Title: Zea mays Heat shock 70 kDa protein 9 mitochondrial (ZEAMMB73_Zm00001d006036)

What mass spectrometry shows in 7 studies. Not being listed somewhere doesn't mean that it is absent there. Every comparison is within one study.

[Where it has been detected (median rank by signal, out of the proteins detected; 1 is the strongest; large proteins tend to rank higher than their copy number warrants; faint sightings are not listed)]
* leaf — no. 460 of 1500 (1 study)
* root — no. 390 of 1000 (4 studies, 200 to 650)
* root (Zea mays with Herbaspirillum seropedicae) — no. 710 of 1000 (1 study)

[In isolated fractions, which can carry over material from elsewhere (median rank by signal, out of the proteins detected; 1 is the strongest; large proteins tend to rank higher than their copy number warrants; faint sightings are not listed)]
* root, soluble fraction — no. 240 of 1100 (1 study)

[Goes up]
* water stress vs well-watered — leaves of drought-sensitive popcorn inbred line L61 (Zea mays var. everta) — 2.1x (n=3)
* water stress vs well-watered — leaves of drought-tolerant popcorn inbred line L71 (Zea mays var. everta) — 2.1x (n=3)

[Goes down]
* PEG osmotic stress vs control in tolerant line — leaves of popcorn maize seedlings of the osmotic-tolerant inbred line 1824-2 — 1.6x (n=3)